== AP3D1 (Adaptor related protein complex 3 subunit delta 1) in Equus caballus [A0A9L0RF01] ==

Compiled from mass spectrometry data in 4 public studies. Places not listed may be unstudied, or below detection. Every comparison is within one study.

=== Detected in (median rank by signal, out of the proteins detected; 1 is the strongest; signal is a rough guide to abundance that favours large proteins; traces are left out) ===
myofibroblasts	rank 1000 of 3200 (1 study)
articular cartilage	rank 1700 of 3000 (1 study)
right atrium	rank 2400 of 4800 (1 study)
left atrium	rank 2400 of 4500 (1 study)
left ventricle	rank 2400 of 4500 (1 study)
superficial digital flexor tendon	rank 2500 of 4600 (1 study)
right ventricle	rank 2500 of 4600 (1 study)
common digital extensor tendon	rank 2300 of 3800 (1 study)
deep digital flexor tendon	rank 2400 of 3900 (1 study)